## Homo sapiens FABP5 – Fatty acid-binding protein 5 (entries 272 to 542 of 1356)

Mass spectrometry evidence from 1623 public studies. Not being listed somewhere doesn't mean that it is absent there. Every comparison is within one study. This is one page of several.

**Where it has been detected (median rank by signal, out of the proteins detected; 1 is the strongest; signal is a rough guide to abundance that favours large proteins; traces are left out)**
- thrombus: rank 200 of 2300 (1 study)
- NUGC cells: rank 200 of 2200 (1 study)
- dermal lymphatic endothelial cells: rank 290 of 4600 (1 study)
- SW480 cells: rank 350 of 6700 (8 studies, middle half 240 to 570)
- 92-1 cells: rank 230 of 2900 (1 study)
- WPMY-1 cells: rank 240 of 3100 (1 study)
- WM-266-4 cells: rank 210 of 2500 (1 study)
- soleus muscle: rank 300 of 4700 (2 studies, 280 to 310)
- olfactory bulb: rank 240 of 3000 (2 studies, 190 to 290)
- iPSC-derived neurons: rank 360 of 6800 (6 studies, 140 to 2600)
- placental villi (Homo sapiens with Zika virus): rank 250 of 3200 (1 study)
- SD-1 cells: rank 330 of 5700 (1 study)
- wound fluid: rank 120 of 750 (1 study)
- nasal epithelium ALI culture (Homo sapiens with Severe acute respiratory syndrome coronavirus 2): rank 290 of 4300 (1 study)
- ovarian tumor: rank 380 of 7300 (3 studies, 300 to 450)
- pancreatic tumor: rank 390 of 7600 (3 studies, 280 to 1100)
- bronchial epithelial cells (Homo sapiens with Severe acute respiratory syndrome coronavirus 2): rank 330 of 5400 (1 study)
- high-grade glioma: rank 260 of 3500 (2 studies, 130 to 400)
- substantia nigra: rank 310 of 4800 (3 studies, 210 to 1300)
- cardiac microtissue: rank 260 of 3300 (1 study)
- pancreatic stroma: rank 200 of 2000 (1 study)
- iPSC-derived endothelial cells: rank 370 of 6700 (1 study)
- SaOS-2 cells: rank 330 of 5400 (2 studies, 170 to 500)
- A1847 cells: rank 300 of 4400 (1 study)
- ML-2 cells: rank 340 of 5800 (1 study)
- colon: rank 300 of 4300 (9 studies, middle half 200 to 400)
- HAP1 cells: rank 390 of 7100 (11 studies, middle half 260 to 630)
- lung: rank 260 of 3200 (10 studies, middle half 120 to 400)
- left atrium: rank 340 of 5300 (1 study)
- endothelial cells: rank 310 of 4300 (1 study)
- JSQ-3 cells: rank 270 of 3300 (1 study)
- duodenum: rank 170 of 1300 (2 studies, 100 to 240)
- PANC-1 and stellate cell co-culture: rank 220 of 2200 (1 study)
- H9 embryonic stem cells: rank 320 of 4600 (1 study)
- UT-7 cells: rank 370 of 5900 (1 study)
- left ventricle myocardium: rank 200 of 1700 (2 studies, 120 to 280)
- AMO-1 cells: rank 300 of 3900 (2 studies, 220 to 380)
- intrahepatic cholangiocarcinoma cell lines: rank 250 of 2700 (1 study)
- JHOC-5 cells: rank 400 of 6900 (2 studies, 110 to 700)
- colon submucosa/wall: rank 270 of 3000 (1 study)
- naive pluripotent stem cells: rank 320 of 4300 (1 study)
- HUVEC: rank 390 of 6300 (6 studies, 75 to 630)
- liver metastasis: rank 410 of 7000 (1 study)
- myocardium: rank 260 of 2800 (1 study)
- T cells: rank 310 of 3700 (7 studies, 130 to 890)
- lung adenocarcinoma cells: rank 380 of 5600 (3 studies, 340 to 700)
- LM3 cells: rank 370 of 5300 (1 study)
- Caki-2 cells: rank 150 of 910 (1 study)
- HT-29 cells: rank 430 of 7100 (6 studies, 90 to 2300)
- C1R cells: rank 240 of 2200 (1 study)
- A549-ACE2 cells (Homo sapiens with Severe acute respiratory syndrome coronavirus 2): rank 390 of 5700 (3 studies, 290 to 570)
- AML blasts: rank 390 of 5800 (2 studies, 100 to 680)
- T24 cells: rank 340 of 4400 (4 studies, 210 to 1300)
- NCI-H2030 cells: rank 390 of 5600 (2 studies, 360 to 420)
- cerebral organoids: rank 410 of 6100 (7 studies, 180 to 2700)
- embryonic stem cells: rank 440 of 7100 (6 studies, 66 to 1700)
- exocrine pancreas parenchyma: rank 260 of 2500 (1 study)
- NT2 cells: rank 420 of 6100 (2 studies, 240 to 600)
- CD34+ bone marrow cells: rank 350 of 4100 (1 study)
- metastatic pancreatic ductal adenocarcinoma tumor: rank 460 of 7000 (1 study)
- right ventricle myocardium: rank 280 of 2600 (1 study)
- adipocytes: rank 340 of 3700 (2 studies, 170 to 500)
- dentate gyrus: rank 390 of 4900 (1 study)
- placental villi: rank 320 of 3200 (1 study)
- medulloblastoma: rank 500 of 7700 (2 studies, 400 to 600)
- NCI-H1975 cells: rank 420 of 5500 (2 studies, 380 to 460)
- A549 cells: rank 450 of 6200 (30 studies, middle half 350 to 680)
- mesenchymal stem cells: rank 450 of 6300 (3 studies, 170 to 920)
- SUIT-2 cells: rank 290 of 2500 (1 study)
- MD55A3 cells: rank 510 of 7700 (1 study)
- urine: rank 180 of 900 (13 studies, middle half 120 to 250)
- sonicate fluid: rank 250 of 1900 (2 studies, 90 to 420)
- AML cells: rank 450 of 5800 (4 studies, 120 to 2400)
- H1792 cells: rank 320 of 2900 (1 study)
- pancreatic cancer cell lines: rank 350 of 3500 (1 study)
- SET-2 cells: rank 460 of 5900 (1 study)
- hTERT RPE-1 cells: rank 500 of 7100 (3 studies, 130 to 740)
- colorectal cancer organoids: rank 410 of 4600 (4 studies, 250 to 3300)
- A549 cells (Homo sapiens with Influenza A virus): rank 510 of 7100 (4 studies, 360 to 840)
- A549-ACE2 cells: rank 460 of 5700 (3 studies, 290 to 630)
- pluripotent stem cell-derived neurons: rank 390 of 4100 (1 study)
- blood neutrophils: rank 380 of 3800 (9 studies, middle half 300 to 560)
- colorectal tumor: rank 400 of 4000 (5 studies, 300 to 620)
- HEK293A cells: rank 410 of 4400 (1 study)
- T-ALL cells: rank 430 of 4800 (2 studies, 320 to 540)
- neural stem cells: rank 570 of 8400 (2 studies, 290 to 850)
- pancreatic ductal adenocarcinoma cells: rank 240 of 1400 (1 study)
- iPSC-derived astrocytes (Homo sapiens with JC polyomavirus): rank 550 of 7600 (1 study)
- cultured cancer cells: rank 580 of 8300 (1 study)
- DAOY cells: rank 490 of 5900 (2 studies, 300 to 680)
- endometrium: rank 400 of 4000 (1 study)
- SK-MEL-147 cells: rank 570 of 8000 (1 study)
- WM239A cells: rank 540 of 7200 (1 study)
- meninges: rank 340 of 2800 (2 studies, 240 to 440)
- NCM460 cells: rank 240 of 1300 (1 study)
- brain organoids (Homo sapiens with Oropouche virus): rank 470 of 5200 (1 study)
- iPSC-derived cardiomyocyte differentiation culture: rank 430 of 4400 (1 study)
- Huh7 cells: rank 540 of 7000 (12 studies, middle half 240 to 760)
- heart: rank 320 of 2400 (6 studies, 160 to 1300)
- kidney organoids: rank 400 of 3800 (2 studies, 240 to 570)
- liver sinusoidal endothelial cells: rank 540 of 6800 (1 study)
- SK-OV-3 cells: rank 440 of 4400 (4 studies, 160 to 550)
- bone marrow mesenchymal progenitor cells: rank 390 of 3500 (1 study)
- A375 cells: rank 500 of 5600 (16 studies, middle half 380 to 830)
- SK-MEL-28 cells: rank 550 of 7000 (2 studies, 470 to 630)
- hematopoietic stem cells: rank 390 of 3500 (1 study)
- cardiac organoids: rank 480 of 5200 (2 studies, 450 to 520)
- HEK293 cells: rank 490 of 5500 (52 studies, middle half 290 to 710)
- intestine: rank 330 of 2400 (2 studies, 200 to 450)
- placenta: rank 270 of 1600 (3 studies, 91 to 400)
- cholangiocytes: rank 580 of 7500 (1 study)
- MDA-MB-415 cells: rank 430 of 4000 (1 study)
- jejunal mucosa: rank 540 of 6400 (1 study)
- Panc-1 cells: rank 520 of 5900 (7 studies, 200 to 1500)
- tumor pericytes: rank 510 of 5600 (1 study)
- meningioma: rank 320 of 2100 (1 study)
- proximal colon: rank 270 of 1600 (1 study)
- A375R cells: rank 510 of 5600 (1 study)
- medulloblastoma tumor: rank 620 of 8300 (1 study)
- dorsolateral prefrontal cortex: rank 360 of 2800 (1 study)
- articular cartilage: rank 430 of 3800 (2 studies, 180 to 670)
- skin dermal-epidermal junction: rank 210 of 920 (1 study)
- RCC4 cells: rank 550 of 6300 (1 study)
- tonsil: rank 410 of 3600 (2 studies, 150 to 680)
- OVSAHO cells: rank 490 of 5000 (1 study)
- trigeminal ganglion: rank 330 of 2300 (1 study)
- HMEC-1 cells: rank 400 of 3300 (1 study)
- dental plaque (microbial community with Homo sapiens): rank 350 of 2500 (1 study)
- MCF10A cells: rank 410 of 3400 (11 studies, middle half 310 to 480)
- SKOV3-IP1 cells: rank 560 of 6300 (1 study)
- NIH:OVCAR-3 cells: rank 500 of 4900 (1 study)
- dermis: rank 300 of 1800 (2 studies, 290 to 310)
- hippocampus: rank 460 of 4100 (4 studies, 190 to 680)
- motor cortex: rank 400 of 3000 (1 study)
- glioblastoma tumor: rank 410 of 3100 (1 study)
- cerebral cortex: rank 500 of 4600 (6 studies, 52 to 720)
- interventricular septum: rank 540 of 5400 (1 study)
- heart left ventricle: rank 410 of 3100 (5 studies, 240 to 670)
- NCI-H1568 cells: rank 620 of 7200 (1 study)
- HPAC cells: rank 480 of 4300 (2 studies, 260 to 700)
- pancreatic islets: rank 510 of 4700 (3 studies, 150 to 1300)
- SGBS preadipocytes: rank 380 of 2600 (1 study)
- naive B cells: rank 430 of 3300 (2 studies, 420 to 440)
- HEL cells: rank 550 of 5500 (1 study)
- neutrophils: rank 400 of 2900 (5 studies, 160 to 830)
- pancreatic duct-like organoids: rank 540 of 5200 (2 studies, 240 to 840)
- chorionic villus: rank 200 of 680 (1 study)
- tubulointerstitium: rank 270 of 1300 (1 study)
- neuroepithelial stem cells: rank 430 of 3200 (1 study)
- thyroid gland: rank 480 of 4000 (3 studies, 310 to 730)
- glomeruli: rank 210 of 790 (3 studies, 88 to 530)
- mural thrombus: rank 320 of 1700 (1 study)
- monocytes: rank 420 of 2900 (4 studies, 180 to 810)
- C-33 A cells: rank 290 of 1400 (1 study)
- semen: rank 330 of 1800 (1 study)
- vertebra bone marrow: rank 580 of 5400 (1 study)
- UM-UC-3 cells: rank 510 of 4100 (2 studies, 140 to 880)
- A549 cells (Homo sapiens with Severe acute respiratory syndrome coronavirus 2): rank 500 of 4100 (4 studies, 200 to 1300)
- RPE1 cells: rank 430 of 3000 (6 studies, 110 to 990)
- neural stem cell spheroids: rank 410 of 2600 (1 study)
- HCC1937 cells: rank 510 of 4100 (1 study)
- 143B cells: rank 540 of 4500 (1 study)
- vitreous humor: rank 190 of 560 (3 studies, 150 to 310)
- UPMM3 cells: rank 460 of 3200 (1 study)
- cerebellar cortex: rank 270 of 1100 (2 studies, 78 to 470)
- prostate tumor orthograft (Homo sapiens with Mus musculus): rank 440 of 3000 (1 study)
- amniotic fluid cells: rank 340 of 1800 (3 studies, 34 to 1000)
- UPMM2 cells: rank 450 of 3000 (1 study)
- UPMD2 cells: rank 460 of 3200 (1 study)
- umbilical cord blood: rank 380 of 2200 (1 study)
- B cells: rank 440 of 2900 (3 studies, 170 to 1700)
- RERF-LC-KJ cells: rank 470 of 3300 (1 study)
- type 1 skeletal muscle fibers: rank 360 of 1900 (1 study)
- SH-SY5Y cells: rank 700 of 7100 (15 studies, middle half 370 to 880)
- small intestine epithelium: rank 250 of 890 (1 study)
- 22Rv1 cells: rank 590 of 5100 (9 studies, middle half 380 to 1500)
- luminal progenitor cells: rank 640 of 5800 (1 study)
- A549 cells (Homo sapiens with Simian adenovirus Y25 with Severe acute respiratory syndrome coronavirus 2): rank 670 of 6400 (1 study)
- pancreatic cancer cells: rank 700 of 7000 (2 studies, 290 to 1100)
- stem cell-derived cardiomyocyte aggregates: rank 530 of 4000 (1 study)
- CA1 region of hippocampus: rank 610 of 5300 (1 study)
- CaOV3 cells: rank 600 of 5000 (1 study)
- embryoid bodies: rank 720 of 7200 (1 study)
- entorhinal cortex: rank 590 of 4800 (1 study)
- HMy2.C1R cells: rank 750 of 7700 (1 study)
- HCT-15 cells: rank 660 of 5900 (2 studies, 270 to 1000)
- upper respiratory tract swabs (Homo sapiens with Severe acute respiratory syndrome coronavirus 2): rank 300 of 1200 (1 study)
- peripheral blood leukemia cells: rank 650 of 5600 (3 studies, 500 to 850)
- frontal cortex: rank 510 of 3500 (6 studies, 180 to 840)
- PL45 cells: rank 430 of 2500 (1 study)
- hCMEC/D3 cells: rank 650 of 5500 (2 studies, 500 to 790)
- HPNE cells: rank 620 of 4900 (1 study)
- ReN-derived astrocytes: rank 420 of 2300 (1 study)
- Huh1 cells: rank 670 of 5900 (2 studies, 340 to 1000)
- A-498 cells: rank 760 of 7400 (1 study)
- dermal microvascular endothelial cells: rank 720 of 6700 (2 studies, 250 to 1200)
- A549-hACE2 cells (Homo sapiens with Severe acute respiratory syndrome coronavirus 2): rank 720 of 6700 (1 study)
- HEK293T cells (Homo sapiens with Severe acute respiratory syndrome coronavirus 2): rank 640 of 5200 (1 study)
- iPSC-derived cardiomyocytes: rank 690 of 6000 (7 studies, 240 to 1200)
- LPS141 cells: rank 810 of 8200 (1 study)
- MDA-MB-436 cells: rank 360 of 1600 (1 study)
- macrophages: rank 540 of 3600 (2 studies, 42 to 1000)
- OE19 cells: rank 510 of 3200 (1 study)
- distal colon: rank 360 of 1600 (1 study)
- low-density neutrophils: rank 510 of 3200 (1 study)
- Expi293F cells: rank 530 of 3400 (1 study)
- A549 cells (Homo sapiens with Influenza B virus): rank 660 of 5300 (1 study)
- aortic valve: rank 560 of 3800 (1 study)
- A549-hACE2 cells: rank 750 of 6700 (1 study)
- low-grade serous ovarian carcinoma cell lines: rank 680 of 5500 (1 study)
- lymph: rank 150 of 250 (1 study)
- Huh7 xenograft tumor (Homo sapiens with Mus musculus): rank 610 of 4400 (1 study)
- activated CD4+ T cells: rank 540 of 3400 (1 study)
- Flp-In 293 cells: rank 810 of 7700 (1 study)
- RPMI 8226 cells: rank 520 of 3200 (2 studies, 370 to 680)
- HepG2 cells: rank 710 of 5800 (21 studies, middle half 370 to 1100)
- iPSC-derived podocytes: rank 540 of 3400 (1 study)
- cerebellum: rank 570 of 3700 (5 studies, 390 to 1200)
- HEK293 Flp-In cells: rank 850 of 8400 (1 study)
- breast tumor: rank 570 of 3700 (8 studies, middle half 360 to 1400)
- 786-O cells: rank 380 of 1600 (1 study)
- pericytes (Homo sapiens with Human immunodeficiency virus 1 with Severe acute respiratory syndrome coronavirus 2): rank 770 of 6500 (1 study)
- intestinal organoid monolayers (Homo sapiens with microbial community): rank 760 of 6300 (1 study)
- HEK293T cells: rank 690 of 5200 (47 studies, middle half 470 to 1100)
- pericytes (Homo sapiens with Severe acute respiratory syndrome coronavirus 2): rank 770 of 6500 (1 study)
- cerebral arteries: rank 200 of 430 (1 study)
- enteroids: rank 770 of 6300 (1 study)
- NB4 cells: rank 680 of 4900 (2 studies, 670 to 690)
- A431 cells: rank 650 of 4400 (3 studies, 62 to 1300)
- BEAS-2B cells: rank 490 of 2500 (3 studies, 470 to 2100)
- coronary artery smooth muscle cells: rank 590 of 3600 (2 studies, 580 to 600)
- terminal ileum: rank 380 of 1500 (1 study)
- articular chondrocytes: rank 620 of 4000 (2 studies, 480 to 760)
- skeletal muscle fibers: rank 460 of 2200 (7 studies, 140 to 1100)
- SK-HEP-1 cells: rank 600 of 3600 (1 study)
- jejunal enteroids: rank 810 of 6700 (1 study)
- A431/CCKBR cells: rank 590 of 3500 (1 study)
- right atrial appendage: rank 620 of 3900 (1 study)
- sperm: rank 510 of 2600 (9 studies, middle half 390 to 700)
- Patu-T cells: rank 530 of 2800 (1 study)
- UMRC-2 cells: rank 490 of 2400 (1 study)
- Ewing sarcoma xenograft tumors (Homo sapiens with Mus musculus): rank 750 of 5600 (1 study)
- brain capillary: rank 200 of 390 (1 study)
- NCI-H1650 cells: rank 590 of 3300 (1 study)
- CFPAC-1 cells: rank 490 of 2300 (1 study)
- carotid atherosclerotic plaque: rank 560 of 3000 (2 studies, 300 to 830)
- iPSC-derived neural cells: rank 930 of 8300 (1 study)
- mammary epithelial and breast cancer cell lines: rank 670 of 4300 (1 study)
- MKN cells: rank 490 of 2200 (1 study)
- lymph node perfusate: rank 400 of 1500 (1 study)
- HK-2 cells (Homo sapiens with Severe acute respiratory syndrome coronavirus 2): rank 680 of 4300 (1 study)
- cortical neurons: rank 480 of 2200 (1 study)
- hESC-derived organoids: rank 880 of 7200 (1 study)
- SNU-475 cells: rank 340 of 1000 (1 study)
- muscle-tendon tissue: rank 580 of 3000 (1 study)
- 293T cells: rank 770 of 5400 (2 studies, 580 to 970)
- glomerulus: rank 360 of 1200 (4 studies, 60 to 710)
- meibomian gland carcinoma cells: rank 650 of 3800 (1 study)
- OV81.2 cells: rank 900 of 7200 (1 study)
- lung tumor: rank 730 of 4700 (5 studies, 510 to 1600)
- CHME3 cells: rank 660 of 3800 (1 study)
- exocrine pancreas: rank 810 of 5800 (2 studies, 290 to 1300)
- HK-2 cells: rank 730 of 4600 (2 studies, 390 to 1100)
- retina: rank 690 of 4100 (2 studies, 180 to 1200)
- gingival fibroblasts (Homo sapiens with Human alphaherpesvirus 1): rank 780 of 5200 (1 study)
- EGI-1 cells: rank 830 of 5800 (1 study)
- brain parenchyma: rank 260 of 570 (1 study)
- BT-549 cells: rank 850 of 5900 (4 studies, 460 to 1200)
- skeletal muscle myotubes: rank 650 of 3400 (2 studies, 520 to 780)
- aqueous humor: rank 300 of 740 (6 studies, 120 to 410)
- iPSC-derived cardiac cells: rank 930 of 6800 (1 study)